Proteins co-purifying with V5-tagged IRF9 from interferon-treated human A549 cells

Interferon regulatory factor 9 (IRF9) joins STAT1 and STAT2 to form ISGF3, the transcription factor complex that switches on interferon-stimulated genes. V5-tagged IRF9 was induced with doxycycline in human A549 cells, which were then treated with interferon-alpha (500 U/ml, 16 h). The bait was pulled down with anti-V5 beads and compared with a V5-EGFP control pull-down.

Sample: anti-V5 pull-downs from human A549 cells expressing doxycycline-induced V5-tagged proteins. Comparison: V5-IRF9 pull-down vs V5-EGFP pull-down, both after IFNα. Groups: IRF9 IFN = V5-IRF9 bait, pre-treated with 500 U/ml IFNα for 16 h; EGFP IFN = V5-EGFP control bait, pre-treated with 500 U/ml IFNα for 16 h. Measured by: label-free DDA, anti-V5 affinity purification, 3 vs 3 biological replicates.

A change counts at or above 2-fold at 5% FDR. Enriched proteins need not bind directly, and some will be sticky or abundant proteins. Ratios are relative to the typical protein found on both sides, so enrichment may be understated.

Of 137 proteins tested, 1 was enriched.

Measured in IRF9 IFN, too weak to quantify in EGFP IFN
symbol	accession	replicates_detected
IRF9	Q00978	3/3

The bait IRF9 is enriched. STAT1 and STAT2 are not among the enriched proteins, so the ISGF3 complex may not survive this lysis and wash protocol, or its partners may fall below the significance threshold.